CTHT_0051550 Uncharacterized protein in Chaetomium thermophilum

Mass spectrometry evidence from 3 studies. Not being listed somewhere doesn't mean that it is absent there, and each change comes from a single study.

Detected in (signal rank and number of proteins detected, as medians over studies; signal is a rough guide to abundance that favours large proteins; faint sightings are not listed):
* mycelium	#1300 of 3700 (1 study)
* cultured cells	#2200 of 5000 (1 study)

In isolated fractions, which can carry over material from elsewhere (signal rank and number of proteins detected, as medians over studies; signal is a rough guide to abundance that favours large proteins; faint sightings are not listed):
* cultured cells, high-molecular-weight SEC fractions	#470 of 3000 (1 study)